Sus scrofa KLC3 (Kinesin light chain) [A0A287AZI0]

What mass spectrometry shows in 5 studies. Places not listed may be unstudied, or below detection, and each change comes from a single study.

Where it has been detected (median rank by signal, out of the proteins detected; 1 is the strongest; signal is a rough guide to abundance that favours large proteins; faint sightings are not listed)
anterior pituitary cells — #2100 of 6400 (1 study)
pancreatic ductal organoids — #3000 of 8300 (1 study)
pancreas — #2800 of 6500 (2 studies)
endometrium — #3100 of 5100 (1 study)